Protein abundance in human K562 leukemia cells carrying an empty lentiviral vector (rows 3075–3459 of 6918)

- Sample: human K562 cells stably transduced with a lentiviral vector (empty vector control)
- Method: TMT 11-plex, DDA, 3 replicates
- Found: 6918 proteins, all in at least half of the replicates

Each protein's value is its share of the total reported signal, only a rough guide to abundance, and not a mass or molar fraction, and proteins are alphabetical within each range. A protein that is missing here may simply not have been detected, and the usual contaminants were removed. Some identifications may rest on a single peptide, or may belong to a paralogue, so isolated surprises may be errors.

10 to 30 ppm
Gene name	Protein
AAGAB	Alpha- and gamma-adaptin-binding protein p34
ABHD11	sn-1-specific diacylglycerol lipase ABHD11
ADAM17	Disintegrin and metalloproteinase domain-containing protein 17
ADD2	Beta-adducin
ADD3	Gamma-adducin
AFG2B	ATPase family gene 2 protein homolog B
ANAPC4	Anaphase-promoting complex subunit 4
ANKZF1	tRNA endonuclease ANKZF1
ANLN	Anillin
AP1S1	AP-1 complex subunit sigma-1A
APIP	Methylthioribulose-1-phosphate dehydratase
APOO	MICOS complex subunit MIC26
ARF5	ADP-ribosylation factor 5
ARL6IP5	PRA1 family protein 3
ASCC1	Activating signal cointegrator 1 complex subunit 1
ASMTL	Probable bifunctional dTTP/UTP pyrophosphatase/methyltransferase protein
ATAD3B	ATPase family AAA domain-containing protein 3B
ATF7	Cyclic AMP-dependent transcription factor ATF-7
ATG5	Autophagy protein 5
ATP13A1	Endoplasmic reticulum transmembrane helix translocase
ATP13A3	Polyamine-transporting ATPase 13A3
ATP5ME	ATP synthase F(0) complex subunit e, mitochondrial
ATP6V1G1	V-type proton ATPase subunit G 1
ATR	Serine/threonine-protein kinase ATR
ATXN2	Ataxin-2
AURKB	Aurora kinase B
BABAM1	BRISC and BRCA1-A complex member 1
BAG1	BAG family molecular chaperone regulator 1
BAZ2A	Bromodomain adjacent to zinc finger domain protein 2A
BCL10	B-cell lymphoma/leukemia 10
BCL2L13	Bcl-2-like protein 13
BIRC6	Dual E2 ubiquitin-conjugating enzyme/E3 ubiquitin-protein ligase BIRC6
BMP2K	BMP-2-inducible protein kinase
BOD1L1	Biorientation of chromosomes in cell division protein 1-like 1
BRD8	Bromodomain-containing protein 8
C2orf49	Ashwin
C5orf22	UPF0489 protein C5orf22
CACTIN	Splicing factor Cactin
CAPN7	Calpain-7
CBFA2T3	Protein CBFA2T3
CCDC134	Coiled-coil domain-containing protein 134
CCDC71L	Coiled-coil domain-containing protein 71L
CCZ1B	Vacuolar fusion protein CCZ1 homolog B
CDCA5	Sororin
CDK9	Cyclin-dependent kinase 9
CDKAL1	Threonylcarbamoyladenosine tRNA methylthiotransferase
CENPC	Centromere protein C
CENPH	Centromere protein H
CETN2	Centrin-2
CFAP298	Cilia- and flagella-associated protein 298
CHAMP1	Chromosome alignment-maintaining phosphoprotein 1
CHCHD4	Mitochondrial intermembrane space import and assembly protein 40
CHD8	Chromodomain-helicase-DNA-binding protein 8
CHML	Rab proteins geranylgeranyltransferase component A 2
CHTOP	Chromatin target of PRMT1 protein
CHUK	Inhibitor of nuclear factor kappa-B kinase subunit alpha
CIAO2B	Cytosolic iron-sulfur assembly component 2B
CLPB	Mitochondrial disaggregase
CMIP	C-Maf-inducing protein
CMSS1	Protein CMSS1
CNOT6L	CCR4-NOT transcription complex subunit 6-like
COL4A2	Collagen alpha-2(IV) chain
COLGALT2	Procollagen galactosyltransferase 2
COMMD2	COMM domain-containing protein 2
COX15	Heme A synthase COX15
CREBBP	CREB-binding protein
CSNK1D	Casein kinase I isoform delta
CSNK1G2	Casein kinase I isoform gamma-2
CTNNB1	Catenin beta-1
DAXX	Death domain-associated protein 6
DBR1	Lariat debranching enzyme
DCAF1	DDB1- and CUL4-associated factor 1
DCAF16	DDB1- and CUL4-associated factor 16
DCAKD	Dephospho-CoA kinase domain-containing protein
DCP2	m7GpppN-mRNA hydrolase
DDA1	DET1- and DDB1-associated protein 1
DDRGK1	DDRGK domain-containing protein 1
DDX11L8	Putative ATP-dependent DNA helicase DDX11-like protein 8
DDX39A	ATP-dependent RNA helicase DDX39A
DENND10	DENN domain-containing protein 10
DGCR8	Microprocessor complex subunit DGCR8
DHRS2	Dehydrogenase/reductase SDR family member 2, mitochondrial
DHRS4	Dehydrogenase/reductase SDR family member 4
DIDO1	Death-inducer obliterator 1
DIP2B	Disco-interacting protein 2 homolog B
DNAJB12	DnaJ homolog subfamily B member 12
DNAJB4	DnaJ homolog subfamily B member 4
DNAJB6	DnaJ homolog subfamily B member 6
DNAJC17	DnaJ homolog subfamily C member 17
DOHH	Deoxyhypusine hydroxylase
DUSP3	Dual specificity protein phosphatase 3
ECHDC1	Ethylmalonyl-CoA decarboxylase
EHHADH	Peroxisomal bifunctional enzyme
ELOA	Elongin-A
ELP6	Elongator complex protein 6
EMC3	ER membrane protein complex subunit 3
EP400	E1A-binding protein p400
EPM2AIP1	EPM2A-interacting protein 1
ERBIN	Erbin
ERMP1	Endoplasmic reticulum metallopeptidase 1
ETFDH	Electron transfer flavoprotein-ubiquinone oxidoreductase, mitochondrial
EXOC7	Exocyst complex component 7
EZH2	Histone-lysine N-methyltransferase EZH2
FAHD1	Oxaloacetate tautomerase FAHD1, mitochondrial
FAM83D	Protein FAM83D
FAM91A1	Protein FAM91A1
FBXO38	F-box only protein 38
FBXO7	F-box only protein 7
FKBP15	FK506-binding protein 15
FN3KRP	Ketosamine-3-kinase
FUCA1	Tissue alpha-L-fucosidase
GADD45GIP1	Large ribosomal subunit protein mL64
GBE1	1,4-alpha-glucan-branching enzyme
GCC2	GRIP and coiled-coil domain-containing protein 2
GET4	Golgi to ER traffic protein 4 homolog
GINS2	DNA replication complex GINS protein PSF2
GLMN	Glomulin
GMPPB	Mannose-1-phosphate guanylyltransferase catalytic subunit beta
GNA11	Guanine nucleotide-binding protein subunit alpha-11
GNA13	Guanine nucleotide-binding protein subunit alpha-13
GNE	Bifunctional UDP-N-acetylglucosamine 2-epimerase/N-acetylmannosamine kinase
GOLIM4	Golgi integral membrane protein 4
GOSR1	Golgi SNAP receptor complex member 1
GP1BB	Platelet glycoprotein Ib beta chain
GPALPP1	GPALPP motifs-containing protein 1
GPAT4	Glycerol-3-phosphate acyltransferase 4
GPD1L	Glycerol-3-phosphate dehydrogenase 1-like protein
GPN1	GPN-loop GTPase 1
GRB10	Growth factor receptor-bound protein 10
GRIPAP1	GRIP1-associated protein 1
GSTM2	Glutathione S-transferase Mu 2
GTF2B	Transcription initiation factor IIB
GTF3C2	General transcription factor 3C polypeptide 2
GTPBP3	5-taurinomethyluridine-[tRNA] synthase subunit GTPB3, mitochondrial
GYPC	Glycophorin-C
HDHD5	Haloacid dehalogenase-like hydrolase domain-containing 5
HERC4	Probable E3 ubiquitin-protein ligase HERC4
HEXIM1	Protein HEXIM1
HIKESHI	Protein Hikeshi
HIRA	Protein HIRA
IKBKB	Inhibitor of nuclear factor kappa-B kinase subunit beta
ILK	Scaffold protein ILK
INTS14	Integrator complex subunit 14
INTS5	Integrator complex subunit 5
IQGAP3	Ras GTPase-activating-like protein IQGAP3
ISG20L2	Interferon-stimulated 20 kDa exonuclease-like 2
ITGA5	Integrin alpha-5
JMJD6	Bifunctional arginine demethylase and lysyl-hydroxylase JMJD6
JPT1	Jupiter microtubule associated homolog 1
KAT7	Histone acetyltransferase KAT7
KCTD5	BTB/POZ domain-containing protein KCTD5
KDELR1	ER lumen protein-retaining receptor 1
KEAP1	Kelch-like ECH-associated protein 1
KIF14	Kinesin-like protein KIF14
KIF22	Kinesin-like protein KIF22
KIFC1	Kinesin-like protein KIFC1
KLC4	Kinesin light chain 4
KLHDC3	Kelch domain-containing protein 3
KNL1	Outer kinetochore KNL1 complex subunit KNL1
KRI1	Protein KRI1 homolog
LDAH	Lipid droplet-associated hydrolase
LEMD2	LEM domain-containing protein 2
LRRFIP2	Leucine-rich repeat flightless-interacting protein 2
LSM12	Protein LSM12
LYRM4	LYR motif-containing protein 4
LZTFL1	Leucine zipper transcription factor-like protein 1
M6PR	Cation-dependent mannose-6-phosphate receptor
MAGEA6	Melanoma-associated antigen 6
MAGEA9	Melanoma-associated antigen 9
MAP2K4	Dual specificity mitogen-activated protein kinase kinase 4
MAPK8	Mitogen-activated protein kinase 8
MARK2	Serine/threonine-protein kinase MARK2
ME1	NADP-dependent malic enzyme
MEAF6	Chromatin modification-related protein MEAF6
MED1	Mediator of RNA polymerase II transcription subunit 1
MED13	Mediator of RNA polymerase II transcription subunit 13
MED20	Mediator of RNA polymerase II transcription subunit 20
MED24	Mediator of RNA polymerase II transcription subunit 24
MED4	Mediator of RNA polymerase II transcription subunit 4
METTL5	rRNA N(6)-adenosine-methyltransferase METTL5
MFF	Mitochondrial fission factor
MFGE8	Lactadherin
MGAT2	Alpha-1,6-mannosyl-glycoprotein 2-beta-N-acetylglucosaminyltransferase
MGME1	Mitochondrial genome maintenance exonuclease 1
MICAL2	[F-actin]-monooxygenase MICAL2
MICALL2	MICAL-like protein 2
MIEF1	Mitochondrial ribosome and complex I assembly factor AltMIEF1
MKLN1	Muskelin
MMAB	Corrinoid adenosyltransferase MMAB
MORC2	ATPase MORC2
MPV17	Mitochondrial inner membrane protein Mpv17
MPV17L2	Mpv17-like protein 2
MRPL17	Large ribosomal subunit protein bL17m
MRPL49	Large ribosomal subunit protein mL49
MRPL58	Large ribosomal subunit protein mL62
MRPS12	Small ribosomal subunit protein uS12m
MRPS18B	Small ribosomal subunit protein mS40
MRPS25	Small ribosomal subunit protein mS25
MTMR14	Phosphatidylinositol-3,5-bisphosphate 3-phosphatase MTMR14
MVK	Mevalonate kinase
MYO9B	Unconventional myosin-IXb
NCDN	Neurochondrin
NCK2	Cytoplasmic protein NCK2
NCKIPSD	NCK-interacting protein with SH3 domain
NDRG3	Protein NDRG3
NDUFA11	NADH dehydrogenase [ubiquinone] 1 alpha subcomplex subunit 11
NDUFB3	NADH dehydrogenase [ubiquinone] 1 beta subcomplex subunit 3
NDUFB9	NADH dehydrogenase [ubiquinone] 1 beta subcomplex subunit 9
NDUFS8	NADH dehydrogenase [ubiquinone] iron-sulfur protein 8, mitochondrial
NFKB1	Nuclear factor NF-kappa-B p105 subunit
NHERF2	Na(+)/H(+) exchange regulatory cofactor NHE-RF2
NISCH	Nischarin
NOP10	H/ACA ribonucleoprotein complex subunit 3
NPC2	NPC intracellular cholesterol transporter 2
NPM3	Nucleoplasmin-3
NR2F2	COUP transcription factor 2
NSRP1	Nuclear speckle splicing regulatory protein 1
NT5C3B	7-methylguanosine phosphate-specific 5'-nucleotidase
NTMT1	N-terminal Xaa-Pro-Lys N-methyltransferase 1
NVL	Nuclear valosin-containing protein-like
OSBPL9	Oxysterol-binding protein-related protein 9
OSTC	Oligosaccharyltransferase complex subunit OSTC
OXSM	3-oxoacyl-[acyl-carrier-protein] synthase, mitochondrial
PAAF1	Proteasomal ATPase-associated factor 1
PAM16	Mitochondrial import inner membrane translocase subunit TIM16
PARP2	Poly [ADP-ribose] polymerase 2
PARVB	Beta-parvin
PAXBP1	PAX3- and PAX7-binding protein 1
PBX2	Pre-B-cell leukemia transcription factor 2
PCID2	PCI domain-containing protein 2
PDCD2L	Programmed cell death protein 2-like
PDCL	Phosducin-like protein
PDPK1	3-phosphoinositide-dependent protein kinase 1
PDRG1	p53 and DNA damage-regulated protein 1
PEDS1	Plasmanylethanolamine desaturase 1
PEX6	Peroxisomal ATPase PEX6
PGGT1B	Geranylgeranyl transferase type-1 subunit beta
PHF3	PHD finger protein 3
PIK3R4	Phosphoinositide 3-kinase regulatory subunit 4
PLD1	Phospholipase D1
PMVK	Phosphomevalonate kinase
PNKP	Bifunctional polynucleotide phosphatase/kinase
POLA1	DNA polymerase alpha catalytic subunit
POLE	DNA polymerase epsilon catalytic subunit A
POLE4	DNA polymerase epsilon subunit 4
POLR1B	DNA-directed RNA polymerase I subunit RPA2
POLR1E	DNA-directed RNA polymerase I subunit RPA49
POLR2J	DNA-directed RNA polymerase II subunit RPB11-a
POP1	Ribonucleases P/MRP protein subunit POP1
PPCDC	Phosphopantothenoylcysteine decarboxylase
PPP1R18	Phostensin
PPP1R9B	Neurabin-2
PPP6R1	Serine/threonine-protein phosphatase 6 regulatory subunit 1
PRC1	Protein regulator of cytokinesis 1
PRIM2	DNA primase large subunit
PRKCA	Protein kinase C alpha type
PRMT3	Protein arginine N-methyltransferase 3
PRUNE1	Exopolyphosphatase PRUNE1
PSMD9	26S proteasome non-ATPase regulatory subunit 9
PTK2	Focal adhesion kinase 1
PTK2B	Protein-tyrosine kinase 2-beta
PTPN2	Tyrosine-protein phosphatase non-receptor type 2
PTTG1	Securin
PUDP	Pseudouridine-5'-phosphatase
RAB11FIP1	Rab11 family-interacting protein 1
RAB24	Ras-related protein Rab-24
RAB5A	Ras-related protein Rab-5A
RAB9A	Ras-related protein Rab-9A
RABEPK	Rab9 effector protein with kelch motifs
RAD1	Cell cycle checkpoint protein RAD1
RAD51	DNA repair protein RAD51 homolog 1
RAI1	Retinoic acid-induced protein 1
RAI14	Ankycorbin
RAP1GDS1	Rap1 GTPase-GDP dissociation stimulator 1
RARS2	Probable arginine--tRNA ligase, mitochondrial
RAVER1	Ribonucleoprotein PTB-binding 1
RBM5	RNA-binding protein 5
RBM7	RNA-binding protein 7
RCC1L	RCC1-like G exchanging factor-like protein
RETREG3	Reticulophagy regulator 3
RFESD	Rieske domain-containing protein
RFT1	Man(5)GlcNAc(2)-PP-dolichol translocation protein RFT1
RHOT1	Mitochondrial Rho GTPase 1
RHOXF2	Rhox homeobox family member 2
RIPK1	Receptor-interacting serine/threonine-protein kinase 1
RMC1	Regulator of MON1-CCZ1 complex
RNF20	E3 ubiquitin-protein ligase BRE1A
RNF213	E3 ubiquitin-protein ligase RNF213
RNF214	RING finger protein 214
ROCK1	Rho-associated protein kinase 1
RPL39	Large ribosomal subunit protein eL39
RPP40	Ribonuclease P protein subunit p40
RPRD1A	Regulation of nuclear pre-mRNA domain-containing protein 1A
RRAGC	Ras-related GTP-binding protein C
RRAS2	Ras-related protein R-Ras2
RTL8C	Retrotransposon Gag-like protein 8C
RUNX1	Runt-related transcription factor 1
SAMHD1	Deoxynucleoside triphosphate triphosphohydrolase SAMHD1
SCD	Stearoyl-CoA desaturase
SEL1L	Protein sel-1 homolog 1
SENP3	Sentrin-specific protease 3
SFSWAP	Splicing factor, suppressor of white-apricot homolog
SHC1	SHC-transforming protein 1
SHFL	Shiftless antiviral inhibitor of ribosomal frameshifting protein
SHPK	Sedoheptulokinase
SKA1	SKA complex subunit 1
SLC19A1	Reduced folate transporter
SLC20A1	Sodium-dependent phosphate transporter 1
SLC39A14	Metal cation symporter ZIP14
SLC39A7	Zinc transporter SLC39A7
SLC48A1	Heme transporter HRG1
SMAP1	Stromal membrane-associated protein 1
SMC5	Structural maintenance of chromosomes protein 5
SMG9	Nonsense-mediated mRNA decay factor SMG9
SNAPC4	snRNA-activating protein complex subunit 4
SNRPF	Small nuclear ribonucleoprotein F
SNUPN	Snurportin-1
SOS1	Son of sevenless homolog 1
SPG21	Maspardin
SSX2IP	Afadin- and alpha-actinin-binding protein
STING1	Stimulator of interferon genes protein
STK24	Serine/threonine-protein kinase 24
STK38	Serine/threonine-protein kinase 38
STK4	Serine/threonine-protein kinase 4
STON2	Stonin-2
STRIP1	Striatin-interacting protein 1
STRN	Striatin
STXBP1	Syntaxin-binding protein 1
SUGP1	SURP and G-patch domain-containing protein 1
SUN1	SUN domain-containing protein 1
TARBP2	RISC-loading complex subunit TARBP2
TBCC	Tubulin-specific chaperone C
TBK1	Serine/threonine-protein kinase TBK1
TDRD7	Tudor domain-containing protein 7
TEFM	Transcription elongation factor, mitochondrial
TERF2IP	Telomeric repeat-binding factor 2-interacting protein 1
TGS1	Trimethylguanosine synthase
TIMELESS	Protein timeless homolog
TIMM23	Mitochondrial import inner membrane translocase subunit Tim23
TJP1	Tight junction protein 1
TLCD4	TLC domain-containing protein 4
TM9SF4	Transmembrane 9 superfamily member 4
TMEM205	Transmembrane protein 205
TOLLIP	Toll-interacting protein
TOR3A	Torsin-3A
TOR4A	Torsin-4A
TOX4	TOX high mobility group box family member 4
TP53RK	EKC/KEOPS complex subunit TP53RK
TPD52L1	Tumor protein D53
TRAPPC1	Trafficking protein particle complex subunit 1
TRAPPC13	Trafficking protein particle complex subunit 13
TRAPPC5	Trafficking protein particle complex subunit 5
TRAPPC6B	Trafficking protein particle complex subunit 6B
TRIM27	Zinc finger protein RFP
TRMT5	tRNA (guanine(37)-N(1))-methyltransferase
TTF2	Transcription termination factor 2
TTI1	TELO2-interacting protein 1 homolog
TUBB3	Tubulin beta-3 chain
UBE2E3	Ubiquitin-conjugating enzyme E2 E3
UBL4A	Ubiquitin-like protein 4A
UBL7	Ubiquitin-like protein 7
UBR3	E3 ubiquitin-protein ligase UBR3
UBXN6	UBX domain-containing protein 6
UGT8	2-hydroxyacylsphingosine 1-beta-galactosyltransferase
UQCC2	Ubiquinol-cytochrome c reductase complex assembly factor 2
URM1	Ubiquitin-related modifier 1
USE1	Vesicle transport protein USE1
VCPIP1	Deubiquitinating protein VCPIP1
VMA21	Vacuolar ATPase assembly integral membrane protein VMA21
VPS16	Vacuolar protein sorting-associated protein 16 homolog
VPS33B	Vacuolar protein sorting-associated protein 33B
VPS37B	Vacuolar protein sorting-associated protein 37B
VPS45	Vacuolar protein sorting-associated protein 45
WARS2	Tryptophan--tRNA ligase, mitochondrial
WASHC5	WASH complex subunit 5
ZBTB8OS	Protein archease
ZC3H8	Zinc finger CCCH domain-containing protein 8
ZFPL1	Zinc finger protein-like 1
ZMYM4	Zinc finger MYM-type protein 4
ZNF330	Zinc finger protein 330
ZNF346	Zinc finger protein 346
ZNF800	Zinc finger protein 800
ZNHIT2	Zinc finger HIT domain-containing protein 2
ZRSR2	U2 small nuclear ribonucleoprotein auxiliary factor 35 kDa subunit-related protein 2
ZWINT	Outer kinetochore KNL1 complex subunit ZWINT